# Gallus gallus DCPS (m7GpppX diphosphatase)

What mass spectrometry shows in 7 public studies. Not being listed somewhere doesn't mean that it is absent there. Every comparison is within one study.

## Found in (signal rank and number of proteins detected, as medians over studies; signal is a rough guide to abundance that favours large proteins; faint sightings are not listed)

- DT40 cells	no. 520 of 4100 (1 study)
- brain	no. 1100 of 6300 (1 study)
- chondrogenic micromass culture	no. 1300 of 5900 (1 study)
- midbrain	no. 1700 of 5800 (1 study)
- liver	no. 2400 of 5300 (1 study)
- bursa of Fabricius (Gallus gallus with Reticuloendotheliosis virus)	no. 3200 of 5600 (1 study)

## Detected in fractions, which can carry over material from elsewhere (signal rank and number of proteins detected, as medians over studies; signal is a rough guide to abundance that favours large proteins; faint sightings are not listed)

- DT40 cells, chromatin	no. 1000 of 4200 (1 study)

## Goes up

- chondrogenic micromass cultures from chicken embryonic limb bud chondroprogenitor cells | day 15 vs day 1 of chondrogenic culture | 1.7-fold (n=3)
- chondrogenic micromass cultures from chicken embryonic limb bud chondroprogenitor cells | day 6 vs day 1 of chondrogenic culture | 1.9-fold (n=3)

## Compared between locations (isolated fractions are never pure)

- Gallus gallus embryo cells | migrasomes (collagen) vs cell body | 1.6-fold lower (n=3)
- Gallus gallus embryo cells | migrasomes (trypsin) vs cell body | 2.1-fold lower (n=2)